SM with a 17:1 acyl chain

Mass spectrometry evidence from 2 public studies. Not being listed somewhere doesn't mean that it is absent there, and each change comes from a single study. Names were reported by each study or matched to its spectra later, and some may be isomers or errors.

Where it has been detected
- epididymal adipose tissue (Mus musculus); 1 study
- cerebral cortex (Mus musculus); 1 study
- skeletal muscle (Mus musculus); 1 study